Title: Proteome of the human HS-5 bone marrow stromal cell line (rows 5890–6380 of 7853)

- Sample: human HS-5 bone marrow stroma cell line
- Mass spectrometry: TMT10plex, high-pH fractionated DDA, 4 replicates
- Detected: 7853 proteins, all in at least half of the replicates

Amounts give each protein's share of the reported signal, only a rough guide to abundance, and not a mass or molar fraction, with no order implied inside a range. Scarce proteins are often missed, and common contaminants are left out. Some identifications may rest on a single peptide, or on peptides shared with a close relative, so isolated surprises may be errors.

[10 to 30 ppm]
gene	accession	name
ABI2	A0A0C4DG21	Abl interactor 2
AGPAT1	Q99943	1-acyl-sn-glycerol-3-phosphate acyltransferase alpha
AGPAT2	O15120	1-acyl-sn-glycerol-3-phosphate acyltransferase beta
ALDH1L1	O75891	Cytosolic 10-formyltetrahydrofolate dehydrogenase
ALG3	H7C0X4	Dol-P-Man:Man(5)GlcNAc(2)-PP-Dol alpha-1,3-mannosyltransferase
ALKBH1	Q13686	Nucleic acid dioxygenase ALKBH1
APH1B	Q8WW43	Gamma-secretase subunit APH-1B
APOBEC3G	Q9HC16	DNA dC->dU-editing enzyme APOBEC-3G
ARG2	P78540	Arginase-2, mitochondrial
ARV1	A0A0A0MRI7	Protein ARV1
ATF1	P18846	Cyclic AMP-dependent transcription factor ATF-1
ATG12	O94817	Ubiquitin-like protein ATG12
ATG9B	Q674R7	Autophagy-related protein 9B
ATRIP	Q8WXE1	ATR-interacting protein
BCKDK	H3BS02	[3-methyl-2-oxobutanoate dehydrogenase [lipoamide]] kinase, mitochondrial
BMP1	P13497	Bone morphogenetic protein 1
BNIP2	J3KN59	BCL2/adenovirus E1B 19 kDa protein-interacting protein 2
BRAP	J3KNN7	BRCA1-associated protein
BTN3A1	O00481	Butyrophilin subfamily 3 member A1
BUD23	O43709	18S rRNA (guanine-N(7))-methyltransferase
C6ORF106	Q5TH58	Inflammation and lipid regulator with UBA-like and NBR1-like domains
C9JAW5	C9JAW5	HIG1 domain-containing protein
CAMKK2	Q96RR4	Calcium/calmodulin-dependent protein kinase kinase 2
CBFA2T2	O43439	Protein CBFA2T2
CCDC134	Q9H6E4	Coiled-coil domain-containing protein 134
CCNL2	Q96S94	Cyclin-L2
CDC45	O75419	Cell division control protein 45 homolog
CENPK	D6RHD3	Centromere protein K
CENPM	B1AHQ6	Centromere protein M
CENPV	Q7Z7K6	Centromere protein V
CEP76	Q8TAP6	Centrosomal protein of 76 kDa
CINP	H0YN33	Cyclin-dependent kinase 2-interacting protein
CKS2	P33552	Cyclin-dependent kinases regulatory subunit 2
CLEC11A	A0A0A6YY95	C-type lectin domain family 11 member A
CLN8	Q9UBY8	Protein CLN8
CMC2	Q9NRP2	COX assembly mitochondrial protein 2 homolog
CNNM4	Q6P4Q7	Metal transporter CNNM4
COA1	Q9GZY4	Cytochrome c oxidase assembly factor 1 homolog
COA5	B9A057	Cytochrome c oxidase assembly factor 5
COL4A1	P02462	Collagen alpha-1(IV) chain
COL7A1	Q02388	Collagen alpha-1(VII) chain
COX8A	P10176	Cytochrome c oxidase subunit 8A, mitochondrial
CREB3L1	Q96BA8	Cyclic AMP-responsive element-binding protein 3-like protein 1
CTDSP1	Q9GZU7	Carboxy-terminal domain RNA polymerase II polypeptide A small phosphatase 1
CTSC	P53634	Dipeptidyl peptidase 1
DCBLD1	Q8N8Z6	Discoidin, CUB and LCCL domain-containing protein 1
DDX4	D6RCM4	Probable ATP-dependent RNA helicase DDX4
DEGS1	O15121	Sphingolipid delta(4)-desaturase DES1
DENND5A	Q6IQ26	DENN domain-containing protein 5A
DESI1	Q6ICB0	Desumoylating isopeptidase 1
DGKQ	H0YA20	Diacylglycerol kinase
DOCK11	A6NIW2	Dedicator of cytokinesis protein 11
DTL	F5GZ90	Denticleless protein homolog
DTWD1	Q8N5C7	tRNA-uridine aminocarboxypropyltransferase 1
DUOX1	Q9NRD9	Dual oxidase 1
DVL3	Q92997	Segment polarity protein dishevelled homolog DVL-3
EFCAB14	O75071	EF-hand calcium-binding domain-containing protein 14
EIF1AY	O14602	Eukaryotic translation initiation factor 1A, Y-chromosomal
EIF2AK1	Q9BQI3	Eukaryotic translation initiation factor 2-alpha kinase 1
EMSY	E9PMC9	BRCA2-interacting transcriptional repressor EMSY
EPHA6	A0A0B4J1T8	Ephrin type-A receptor 6
ESPL1	Q14674	Separin
FASTKD3	Q14CZ7	FAST kinase domain-containing protein 3, mitochondrial
FBXL12	Q9NXK8	F-box/LRR-repeat protein 12
FBXL6	Q8N531	F-box/LRR-repeat protein 6
FERMT1	Q9BQL6	Fermitin family homolog 1
FOXA2	Q9Y261	Hepatocyte nuclear factor 3-beta
GALNT13	Q8IUC8	Polypeptide N-acetylgalactosaminyltransferase 13
GALT	P07902	Galactose-1-phosphate uridylyltransferase
GAS2L1	A0A5E8	GAS2-like protein 1
GBP3	Q9H0R5	Guanylate-binding protein 3
GCAT	H7BZ75	2-amino-3-ketobutyrate coenzyme A ligase, mitochondrial
GFAP	P14136	Glial fibrillary acidic protein
GLB1L2	Q8IW92	Beta-galactosidase-1-like protein 2
GLMP	A0A087WV34	Glycosylated lysosomal membrane protein
GMEB2	Q5JTV1	Glucocorticoid modulatory element binding protein 2, isoform CRA_a
GNB5	O14775	Guanine nucleotide-binding protein subunit beta-5
GNG5	P63218	Guanine nucleotide-binding protein G(I)/G(S)/G(O) subunit gamma-5
GON7	Q9BXV9	EKC/KEOPS complex subunit GON7
GPATCH1	Q9BRR8	G patch domain-containing protein 1
GPCPD1	Q9NPB8	Glycerophosphocholine phosphodiesterase GPCPD1
GRK6	F8W9W2	Protein-serine/threonine kinase
H3-3B	K7EK07	Histone H3
H3BQF6	H3BQF6	Methyltransferase domain-containing protein
HAX1	O00165	HCLS1-associated protein X-1
HECTD4	J3KPF0	Probable E3 ubiquitin-protein ligase HECTD4
HIGD2A	Q9BW72	HIG1 domain family member 2A, mitochondrial
HIRA	P54198	Protein HIRA
HPSE	Q9Y251	Heparanase
HRAS	P01112	GTPase HRas
HTRA1	Q92743	Serine protease HTRA1
HTRA2	O43464	Serine protease HTRA2, mitochondrial
HYCC1	Q9BYI3	Hyccin
ICMT	O60725	Protein-S-isoprenylcysteine O-methyltransferase
IFRD2	Q12894	Interferon-related developmental regulator 2
IFT140	Q96RY7	Intraflagellar transport protein 140 homolog
IFT56	A0AVF1	Intraflagellar transport protein 56
IL1B	P01584	Interleukin-1 beta
INIP	Q9NRY2	SOSS complex subunit C
IRS1	P35568	Insulin receptor substrate 1
IRS2	Q9Y4H2	Insulin receptor substrate 2
JAM3	Q9BX67	Junctional adhesion molecule C
JUN	P05412	Transcription factor Jun
KDELR3	O43731	ER lumen protein-retaining receptor 3
KDM2B	F5H4X4	Lysine-specific demethylase 2B
KIAA1143	Q96AT1	Uncharacterized protein KIAA1143
KIAA1671	Q9BY89	Uncharacterized protein KIAA1671
KLHL7	Q8IXQ5	Kelch-like protein 7
KRIT1	O00522	Krev interaction trapped protein 1
LRIF1	Q5T3J3	Ligand-dependent nuclear receptor-interacting factor 1
MACROD1	Q9BQ69	ADP-ribose glycohydrolase MACROD1
MAP2K5	Q13163	Dual specificity mitogen-activated protein kinase kinase 5
MAP7D2	Q96T17	MAP7 domain-containing protein 2
MAP9	A2VCS9	MAP9 protein
MAPK8IP1	E9PBB9	C-Jun-amino-terminal kinase-interacting protein 1
MAX	P61244	Protein max
MCC	P23508	Colorectal mutant cancer protein
MCFD2	Q8NI22	Multiple coagulation factor deficiency protein 2
MCUR1	Q96AQ8	Mitochondrial calcium uniporter regulator 1
MED13	Q9UHV7	Mediator of RNA polymerase II transcription subunit 13
MED13L	Q71F56	Mediator of RNA polymerase II transcription subunit 13-like
MELK	Q14680	Maternal embryonic leucine zipper kinase
METTL6	B4DDX3	Methyltransferase-like protein 6
MFGE8	Q08431	Lactadherin
MON1B	Q7L1V2	Vacuolar fusion protein MON1 homolog B
MPP1	Q00013	55 kDa erythrocyte membrane protein
MPV17	A8MPV4	Protein Mpv17
MRAS	O14807	Ras-related protein M-Ras
MRPL23	A6NJD9	39S ribosomal protein L23, mitochondrial
MRPL32	Q9BYC8	Large ribosomal subunit protein bL32m
MRRF	Q96E11	Ribosome-recycling factor, mitochondrial
MT2A	P02795	Metallothionein-2
MTG1	E7EVK2	Mitochondrial ribosome-associated GTPase 1
MTLN	Q8NCU8	Mitoregulin
MTX3	Q5HYI7	Metaxin-3
MUC19	Q7Z5P9	Mucin-19
MXRA7	P84157	Matrix-remodeling-associated protein 7
NAA40	Q86UY6	N-alpha-acetyltransferase 40
NAP1L5	Q96NT1	Nucleosome assembly protein 1-like 5
NDUFA11	Q86Y39	NADH dehydrogenase [ubiquinone] 1 alpha subcomplex subunit 11
NFYC	Q13952	Nuclear transcription factor Y subunit gamma
NHEJ1	H7C0G7	Non-homologous end-joining factor 1
NHSL1	Q5SYE7	NHS-like protein 1
NKX3-2	P78367	Homeobox protein Nkx-3.2
NSMCE3	Q96MG7	Non-structural maintenance of chromosomes element 3 homolog
NT5C3B	Q969T7	7-methylguanosine phosphate-specific 5'-nucleotidase
NUDT1	P36639	Oxidized purine nucleoside triphosphate hydrolase
NUS1	Q96E22	Dehydrodolichyl diphosphate synthase complex subunit NUS1
OASL	Q15646	2'-5'-oligoadenylate synthase-like protein
ORC1	Q13415	Origin recognition complex subunit 1
ORMDL2	Q53FV1	ORM1-like protein 2
OSTC	Q9NRP0	Oligosaccharyltransferase complex subunit OSTC
OSTF1	Q92882	Osteoclast-stimulating factor 1
OTUD3	Q5T2D3	OTU domain-containing protein 3
OTUD5	A0A087WXV6	OTU domain-containing protein 5
P2RX4	Q99571	P2X purinoceptor 4
PEX13	Q92968	Peroxisomal membrane protein PEX13
PGS1	Q32NB8	CDP-diacylglycerol--glycerol-3-phosphate 3-phosphatidyltransferase, mitochondrial
PHC3	Q8NDX5	Polyhomeotic-like protein 3
PHF1	O43189	PHD finger protein 1
PHF19	A0A087X169	PHD finger protein 19
PHF20L1	A0A0A0MQS0	PHD finger protein 20-like protein 1
PHF23	Q9BUL5	PHD finger protein 23
PITPNC1	A0A0C4DGP0	Cytoplasmic phosphatidylinositol transfer protein 1
PKNOX1	P55347	Homeobox protein PKNOX1
PLA2G15	Q8NCC3	Lysosomal phospholipase A and acyltransferase
PLD2	O14939	Phospholipase D2
PLEKHA1	Q5RGS4	Pleckstrin homology domain-containing family A member 1
PLEKHO1	Q53GL0	Pleckstrin homology domain-containing family O member 1
PLXNA3	P51805	Plexin-A3
POLG	P54098	DNA polymerase subunit gamma-1
POLR1D	Q9Y2S0	DNA-directed RNA polymerases I and III subunit RPAC2
POLR1F	Q3B726	DNA-directed RNA polymerase I subunit RPA43
PPP2R3C	A0A0C4DGK2	Serine/threonine-protein phosphatase 2A regulatory subunit B'' subunit gamma
PRAF2	O60831	PRA1 family protein 2
PRICKLE2	C9JY03	Prickle-like protein 2
PRKAB2	O43741	5'-AMP-activated protein kinase subunit beta-2
PROS1	P07225	Vitamin K-dependent protein S
PSTPIP2	Q9H939	Proline-serine-threonine phosphatase-interacting protein 2
PTGES	O14684	Prostaglandin E synthase
PTK2B	Q14289	Protein-tyrosine kinase 2-beta
PTPN21	Q16825	Tyrosine-protein phosphatase non-receptor type 21
PUDP	E7EVH9	Pseudouridine-5'-phosphatase
RAB28	P51157	Ras-related protein Rab-28
RAB29	O14966	Ras-related protein Rab-7L1
RAI1	Q7Z5J4	Retinoic acid-induced protein 1
RANBP3	B7Z7F3	Ran-binding protein 3
RAP1A	P62834	Ras-related protein Rap-1A
RELB	D6R992	Transcription factor RelB
RIDA	P52758	2-iminobutanoate/2-iminopropanoate deaminase
RNASEL	Q05823	2-5A-dependent ribonuclease
RNF121	E9PKE9	RING finger protein 121
RPIA	P49247	Ribose-5-phosphate isomerase
RPP25L	Q8N5L8	Ribonuclease P protein subunit p25-like protein
RPS27	P42677	Small ribosomal subunit protein eS27
RPS27L	H0YMV8	40S ribosomal protein S27
RXRA	P19793	Retinoic acid receptor RXR-alpha
SAT2	I3L0W4	Diamine acetyltransferase 2
SCAI	Q8N9R8	Protein SCAI
SCARA3	Q6AZY7	Scavenger receptor class A member 3
SDC1	P18827	Syndecan-1
SENP8	Q96LD8	Sentrin-specific protease 8
SEPHS1	P49903	Selenide, water dikinase 1
SH2D5	Q6ZV89	SH2 domain-containing protein 5
SIK2	Q9H0K1	Serine/threonine-protein kinase SIK2
SIRPA	P78324	Tyrosine-protein phosphatase non-receptor type substrate 1
SLC14A1	E9NSU1	Truncated urea transporter
SLC19A1	P41440	Reduced folate transporter
SLC38A7	Q9NVC3	Sodium-coupled neutral amino acid transporter 7
SLC39A11	J3QLB2	Zinc transporter ZIP11
SLC7A6OS	A0A087WY19	Probable RNA polymerase II nuclear localization protein SLC7A6OS
SLC9A6	Q92581	Sodium/hydrogen exchanger 6
SMARCAL1	H7BYI2	SWI/SNF-related matrix-associated actin-dependent regulator of chromatin subfamily A-like protein 1
SMYD2	Q9NRG4	N-lysine methyltransferase SMYD2
SNRPC	A0A0A0MRR7	U1 small nuclear ribonucleoprotein C
SNX11	Q9Y5W9	Sorting nexin-11
SNX30	Q5VWJ9	Sorting nexin-30
SP110	Q9HB58	Sp110 nuclear body protein
SRD5A3	Q9H8P0	Polyprenal reductase
SSH3	A0A087WWG1	Protein phosphatase Slingshot homolog 3
STK38L	Q9Y2H1	Serine/threonine-protein kinase 38-like
STX8	I3L305	Syntaxin-8
SUFU	Q9UMX1	Suppressor of fused homolog
SUPT20H	F6S7C4	Transcription factor SPT20 homolog
SYS1	E7ETM6	Protein SYS1 homolog
SZT2	Q5T011	KICSTOR complex protein SZT2
TAF7	Q15545	Transcription initiation factor TFIID subunit 7
TAPBPL	Q9BX59	Tapasin-related protein
TBPL1	P62380	TATA box-binding protein-like 1
TERF2	Q15554	Telomeric repeat-binding factor 2
THNSL1	Q8IYQ7	Threonine synthase-like 1
THTPA	Q9BU02	Thiamine-triphosphatase
TMEM258	F5GWH5	Transmembrane protein 258
TMEM55A	E5RFT4	Type 2 phosphatidylinositol 4,5-bisphosphate 4-phosphatase
TRADD	Q15628	Tumor necrosis factor receptor type 1-associated DEATH domain protein
TRAF3	A6NHG8	TNF receptor-associated factor 3
TRIM68	E9PP83	E3 ubiquitin-protein ligase TRIM68
TRIQK	E5RG44	Triple QxxK/R motif-containing protein
TSPAN4	A8MVV6	Tetraspanin
TTC5	Q8N0Z6	Tetratricopeptide repeat protein 5
TTF1	Q15361	Transcription termination factor 1
TTLL5	Q6EMB2	Tubulin polyglutamylase TTLL5
TTPAL	Q9BTX7	Alpha-tocopherol transfer protein-like
TXNDC15	H0Y997	Thioredoxin domain-containing protein 15
UBB	B4DV12	Polyubiquitin-B
UBQLN4	Q9NRR5	Ubiquilin-4
UGCG	Q16739	Ceramide glucosyltransferase
UNC80	Q8N2C7	Protein unc-80 homolog
USP46	H7BZK6	Ubiquitin carboxyl-terminal hydrolase 46
VDR	P11473	Vitamin D3 receptor
WASH3P	C4AMC7	Putative WAS protein family homolog 3
WDR24	Q96S15	GATOR2 complex protein WDR24
WDR83	Q9BRX9	WD repeat domain-containing protein 83
WDYHV1	E5RHC2	Protein N-terminal glutamine amidohydrolase
WNT5B	Q9H1J7	Protein Wnt-5b
WRB	B7Z1T1	Tail-anchored protein insertion receptor WRB
YIPF1	C9JFB2	Protein YIPF
YIPF6	Q96EC8	Protein YIPF6
ZBTB1	Q9Y2K1	Zinc finger and BTB domain-containing protein 1
ZBTB20	Q9HC78	Zinc finger and BTB domain-containing protein 20
ZBTB4	Q9P1Z0	Zinc finger and BTB domain-containing protein 4
ZC3HAV1L	Q96H79	Zinc finger CCCH-type antiviral protein 1-like
ZFP37	Q9Y6Q3	Zinc finger protein 37 homolog
ZFTRAF1	P0DTL6	Zinc finger TRAF-type-containing protein 1
ZHX2	Q9Y6X8	Zinc fingers and homeoboxes protein 2
ZMYM1	Q5SVZ6	Zinc finger MYM-type protein 1
ZNF407	Q9C0G0	Zinc finger protein 407
ZNF614	Q8N883	Zinc finger protein 614

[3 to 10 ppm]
symbol	accession	description
A0A0A0MTH0	A0A0A0MTH0	Neuroligin-4, X-linked
ABCC3	O15438	ATP-binding cassette sub-family C member 3
ABHD6	Q9BV23	Monoacylglycerol lipase ABHD6
ACD	Q96AP0	Adrenocortical dysplasia protein homolog
ADAM23	E7EWD3	Disintegrin and metalloproteinase domain-containing protein 23
ADARB1	P78563	Double-stranded RNA-specific editase 1
AES	K7ELE3	Amino-terminal enhancer of split
AGPAT4	Q9NRZ5	1-acyl-sn-glycerol-3-phosphate acyltransferase delta
AK6	A0A087WVD7	Adenylate kinase isoenzyme 6
ALOXE3	J3KPH2	Arachidonate lipoxygenase 3, isoform CRA_a
ARID4A	P29374	AT-rich interactive domain-containing protein 4A
ARL6IP6	Q8N6S5	ADP-ribosylation factor-like protein 6-interacting protein 6
ARNT	A6NGV6	Aryl hydrocarbon receptor nuclear translocator
ARRDC1	Q5T370	Arrestin domain-containing protein 1
ATF6B	Q99941	Cyclic AMP-dependent transcription factor ATF-6 beta
ATF7-NPFF	K7ELQ4	ATF7-NPFF readthrough
ATG4B	C9JIK8	Cysteine protease ATG4B
ATP2B2	H0Y7S3	Plasma membrane calcium-transporting ATPase 2
C1D	J3KPZ4	Nuclear nucleic acid-binding protein C1D
C1ORF131	Q5TBI2	40S small subunit processome assembly factor 1
C6orf89	Q6UWU4	Bombesin receptor-activated protein C6orf89
CAMLG	P49069	Guided entry of tail-anchored proteins factor CAMLG
CCDC71L	Q8N9Z2	Coiled-coil domain-containing protein 71L
CDKN2C	P42773	Cyclin-dependent kinase 4 inhibitor C
CHKA	P35790	Choline kinase alpha
CHKB	Q9Y259	Choline/ethanolamine kinase
CKS1B	P61024	Cyclin-dependent kinases regulatory subunit 1
CLK3	P49761	Dual specificity protein kinase CLK3
CLMN	Q96JQ2	Calmin
CLN5	A0A024R644	Ceroid-lipofuscinosis neuronal protein 5
CLTCL1	P53675	Clathrin heavy chain 2
CMTM4	Q8IZR5	CKLF-like MARVEL transmembrane domain-containing protein 4
COLGALT2	Q5SXQ3	Procollagen galactosyltransferase 2
CORO1A	P31146	Coronin-1A
COX18	B7ZL88	COX18 protein
CRTC1	Q6UUV9	CREB-regulated transcription coactivator 1
CSRP2BP	A0A075B6H4	Cysteine-rich protein 2-binding protein
CT45A10	P0DMU9	Cancer/testis antigen family 45 member A10
CTSL	P07711	Procathepsin L
D2HGDH	Q8N465	D-2-hydroxyglutarate dehydrogenase, mitochondrial
DCAF5	Q96JK2	DDB1- and CUL4-associated factor 5
DCLK2	A0A0U1RR70	Serine/threonine-protein kinase DCLK2
DCP1B	Q8IZD4	mRNA-decapping enzyme 1B
DESI2	Q9BSY9	Deubiquitinase DESI2
DNAAF2	Q9NVR5	Protein kintoun
DVL1	O14640	Segment polarity protein dishevelled homolog DVL-1
E9PMD0	E9PMD0	Uncharacterized protein
EMC4	H0YK61	ER membrane protein complex subunit 4
ENDOG	Q14249	Endonuclease G, mitochondrial
EPPK1	A0A075B730	Epiplakin
ERICH1	E5RHA3	Glutamate-rich protein 1
EXT1	Q16394	Exostosin-1
F8A1	P23610	40-kDa huntingtin-associated protein
FAM160A2	E9PJK5	FTS and Hook-interacting protein
FAM162A	E9PH05	Protein FAM162A
FAM8A1	Q9UBU6	Protein FAM8A1
FGF1	P05230	Fibroblast growth factor 1
FITM2	Q8N6M3	Acyl-coenzyme A diphosphatase FITM2
FPR1	M0R315	fMet-Leu-Phe receptor
GIGYF1	O75420	GRB10-interacting GYF protein 1
GLB1L	Q6UWU2	Beta-galactosidase-1-like protein
GLI3	P10071	Transcriptional activator GLI3
GNPTAB	Q3T906	N-acetylglucosamine-1-phosphotransferase subunits alpha/beta
GPAT3	Q53EU6	Glycerol-3-phosphate acyltransferase 3
GPR180	Q86V85	Integral membrane protein GPR180
GRHL2	Q6ISB3	Grainyhead-like protein 2 homolog
GTPBP2	Q9BX10	GTP-binding protein 2
HAUS4	Q9H6D7	HAUS augmin-like complex subunit 4
HGH1	Q9BTY7	Protein HGH1 homolog
HJURP	Q8NCD3	Holliday junction recognition protein
HLF	I3L4R4	Hepatic leukemia factor
HMCES	E7EMP6	Embryonic stem cell-specific 5-hydroxymethylcytosine-binding protein
HSF2	Q03933	Heat shock factor protein 2
IFRD1	O00458	Interferon-related developmental regulator 1
IFT81	H0YHE2	Intraflagellar transport protein 81 homolog
IFT88	Q13099	Intraflagellar transport protein 88 homolog
IGF1R	C9J5X1	Tyrosine-protein kinase receptor
IL13RA1	P78552	Interleukin-13 receptor subunit alpha-1
ISCA2	Q86U28	Iron-sulfur cluster assembly 2 homolog, mitochondrial
ITPKA	P23677	Inositol-trisphosphate 3-kinase A
JMY	Q8N9B5	Junction-mediating and -regulatory protein
JTB	O76095	Protein JTB
KAT5	Q92993	Histone acetyltransferase KAT5
KAT6A	Q92794	Histone acetyltransferase KAT6A
KIF3C	A0A087WX26	Kinesin-like protein
KLHL21	Q9UJP4	Kelch-like protein 21
L1RE1	Q9UN81	LINE-1 retrotransposable element ORF1 protein
LCK	P06239	Tyrosine-protein kinase Lck
LETMD1	F8VP71	LETM1 domain-containing protein 1
LHCGR	E7ENI1	Lutropin-choriogonadotropic hormone receptor
LSM4	Q9Y4Z0	U6 snRNA-associated Sm-like protein LSm4
LSM5	B8ZZF8	U6 snRNA-associated Sm-like protein LSm5
LY75	O60449	Lymphocyte antigen 75
LZTS2	Q9BRK4	Leucine zipper putative tumor suppressor 2
MAFF	B0QY71	Transcription factor MafF
MAPDA	Q6DHV7	N6-Methyl-AMP deaminase
MAPK12	B5MDL5	Mitogen-activated protein kinase
MAPK13	O15264	Mitogen-activated protein kinase 13
MBIP	Q9NS73	MAP3K12-binding inhibitory protein 1
MBTPS2	O43462	Membrane-bound transcription factor site-2 protease
MCM8	Q9UJA3	DNA helicase MCM8
MED9	J3KTK5	Mediator complex subunit 9
MGMT	P16455	Methylated-DNA--protein-cysteine methyltransferase
MIB2	Q96AX9	E3 ubiquitin-protein ligase MIB2
MILR1	Q7Z6M3	Allergin-1
MINDY2	Q8NBR6	Ubiquitin carboxyl-terminal hydrolase MINDY-2
MIS18A	Q9NYP9	Protein Mis18-alpha
MMS22L	E2QRD4	Protein MMS22-like
MRPL42	J3KPP0	39S ribosomal protein L42, mitochondrial
MTERF4	Q7Z6M4	Transcription termination factor 4, mitochondrial
MTMR3	Q13615	Phosphatidylinositol-3,5-bisphosphate 3-phosphatase MTMR3
MUL1	Q969V5	Mitochondrial ubiquitin ligase activator of NFKB 1
MYO5C	Q9NQX4	Unconventional myosin-Vc
NEO1	Q92859	Neogenin
NME2P1	O60361	Putative nucleoside diphosphate kinase
NPEPL1	Q8NDH3	Probable aminopeptidase NPEPL1
NPHP4	O75161	Nephrocystin-4
NRBP2	Q9NSY0	Nuclear receptor-binding protein 2
NRDE2	Q9H7Z3	Nuclear exosome regulator NRDE2
NUDT12	Q9BQG2	NAD-capped RNA hydrolase NUDT12
OPLAH	O14841	5-oxoprolinase
OR10J1	P30954	Olfactory receptor 10J1
ORC4	O43929	Origin recognition complex subunit 4
OS9	Q13438	Protein OS-9
PAFAH2	Q99487	Platelet-activating factor acetylhydrolase 2, cytoplasmic
PARD6G	Q9BYG4	Partitioning defective 6 homolog gamma
PCDHB8	Q9UN66	Protocadherin beta-8
PDE7A	Q13946	High affinity 3',5'-cyclic-AMP phosphodiesterase 7A
PDK2	Q15119	[Pyruvate dehydrogenase (acetyl-transferring)] kinase isozyme 2, mitochondrial
PEX7	O00628	Peroxisomal targeting signal 2 receptor
PGK2	P07205	Phosphoglycerate kinase 2
PHACTR2	J3KP75	Phosphatase and actin regulator
PHLDA3	Q9Y5J5	Pleckstrin homology-like domain family A member 3
PHLPP1	O60346	PH domain leucine-rich repeat-containing protein phosphatase 1
PIAS4	Q8N2W9	E3 SUMO-protein ligase PIAS4
PIGA	P37287	Phosphatidylinositol N-acetylglucosaminyltransferase subunit A
PINX1	Q96BK5	PIN2/TERF1-interacting telomerase inhibitor 1
PLCD1	P51178	1-phosphatidylinositol 4,5-bisphosphate phosphodiesterase delta-1
PLEKHB2	A0A0A0MSE9	Pleckstrin homology domain-containing family B member 2
PLEKHF1	Q96S99	Pleckstrin homology domain-containing family F member 1
PLEKHG2	E7ESZ3	Pleckstrin homology domain-containing family G member 2
POC1A	Q8NBT0	POC1 centriolar protein homolog A
POLR2F	B0QYL8	DNA-directed RNA polymerases I, II, and III subunit RPABC2
POLR2I	P36954	DNA-directed RNA polymerase II subunit RPB9
POLR2J3	A0A0B4J2F8	DNA-directed RNA polymerase II subunit RPB11-b2
POLR3H	Q9Y535	DNA-directed RNA polymerase III subunit RPC8
PPIL6	H0Y7C3	Peptidyl-prolyl cis-trans isomerase
PRCC	Q92733	Proline-rich protein PRCC
PRIMPOL	Q96LW4	DNA-directed primase/polymerase protein
PRKN	O60260	E3 ubiquitin-protein ligase parkin
PRMT2	P55345	Protein arginine N-methyltransferase 2
PRMT6	Q96LA8	Protein arginine N-methyltransferase 6
Q8NAQ8	Q8NAQ8	Putative uncharacterized protein FLJ34945
RAB43	Q86YS6	Ras-related protein Rab-43
RAP2A	P10114	Ras-related protein Rap-2a
RBIS	Q8N0T1	Ribosomal biogenesis factor
RBM33	Q96EV2	RNA-binding protein 33
RBMS1	P29558	RNA-binding motif, single-stranded-interacting protein 1
RERE	Q9P2R6	Arginine-glutamic acid dipeptide repeats protein
RGS20	B3KSW4	Regulator of G-protein-signaling 20
RIC1	H0YFN7	RAB6A-GEF complex partner protein 1
RMI1	A0A087X112	RecQ-mediated genome instability protein 1
RMND5A	Q9H871	E3 ubiquitin-protein transferase RMND5A
RNF113A	O15541	E3 ubiquitin-protein ligase RNF113A
RNF126	K7EIY6	E3 ubiquitin-protein ligase RNF126
ROGDI	K7ERP1	Protein rogdi homolog
RPL3L	Q92901	Ribosomal protein uL3-like
RPP25	Q9BUL9	Ribonuclease P protein subunit p25
RRAD	P55042	GTP-binding protein RAD
SAMD4A	Q9UPU9	Protein Smaug homolog 1
SARNP	P82979	SAP domain-containing ribonucleoprotein
SC5D	O75845	Lathosterol oxidase
SCAPER	H3BPM0	S phase cyclin A-associated protein in the endoplasmic reticulum
SDHAF2	F5GYJ5	Succinate dehydrogenase assembly factor 2, mitochondrial
SFXN4	Q6P4A7	Sideroflexin-4
SGF29	Q96ES7	SAGA-associated factor 29
SLC1A4	P43007	Neutral amino acid transporter A
SLC25A29	Q8N8R3	Mitochondrial basic amino acids transporter
SLC35C1	Q96A29	GDP-fucose transporter 1
SLC35D1	Q9NTN3	Nucleotide sugar transporter SLC35D1
SLC35E3	Q7Z769	Solute carrier family 35 member E3
SLC48A1	F8VXV4	Heme transporter HRG1
SMARCD3	Q6STE5	SWI/SNF-related matrix-associated actin-dependent regulator of chromatin subfamily D member 3
SNTA1	Q13424	Alpha-1-syntrophin
SNX24	A8MXB7	Sorting nexin-24
SORT1	Q99523	Sortilin
SPECC1	Q5M775	Cytospin-B
SPEG	Q15772	Striated muscle preferentially expressed protein kinase
SPRY4	A0A0C4DFS6	Protein sprouty homolog 4
ST6GALNAC4	A6NJX0	Alpha-N-acetyl-neuraminyl-2,3-beta-galactosyl-1,3-N-acetyl-galactosaminide alpha-2,6-sialyltransferase
STC2	H0YB13	Stanniocalcin-2
TAF6L	Q9Y6J9	TAF6-like RNA polymerase II p300/CBP-associated factor-associated factor 65 kDa subunit 6L
TCF12	Q99081	Transcription factor 12
TCF7L2	A0A0A0MTL7	Transcription factor 7-like 2
TEPSIN	Q96N21	AP-4 complex accessory subunit Tepsin
TIMM22	Q9Y584	Mitochondrial import inner membrane translocase subunit Tim22
TMEM18	B5MBX8	Transmembrane protein 18
TMEM199	J3KRW7	Transmembrane protein 199
TMEM205	K7ELQ9	Transmembrane protein 205
TMEM208	H3BMW4	Transmembrane protein 208
TMEM59	Q5T6Z8	Transmembrane protein 59
TNFAIP8	D6RCM8	Tumor necrosis factor alpha-induced protein 8
TRIM60	D6RAS2	Tripartite motif-containing protein 60
TRPM7	H0YLN8	Transient receptor potential cation channel subfamily M member 7
TRPT1	Q86TN4	tRNA 2'-phosphotransferase 1
TTC38	Q5R3I4	Tetratricopeptide repeat protein 38
TTC7A	G5E9G4	Tetratricopeptide repeat domain 7A, isoform CRA_a
TUBG1	P23258	Tubulin gamma-1 chain
TYW5	A2RUC4	tRNA wybutosine-synthesizing protein 5
UPF3A	Q9H1J1	Regulator of nonsense transcripts 3A
USP38	Q8NB14	Ubiquitin carboxyl-terminal hydrolase 38
USP45	E2QRF0	Ubiquitin carboxyl-terminal hydrolase 45
UXT	Q9UBK9	Protein UXT
VEZT	F8W8C2	Vezatin
WASF3	Q9UPY6	Actin-binding protein WASF3
WNT5A	P41221	Protein Wnt-5a
YOD1	Q5VVQ6	Ubiquitin thioesterase OTU1
YY1	P25490	Transcriptional repressor protein YY1
ZBED1	O96006	E3 SUMO-protein ligase ZBED1
ZCCHC4	Q9H5U6	rRNA N(6)-adenosine-methyltransferase ZCCHC4
ZFP36L1	G3V2D5	Zinc finger protein 36, C3H1 type-like 1
ZNF146	Q15072	Zinc finger protein OZF
ZNF687	Q8N1G0	Zinc finger protein 687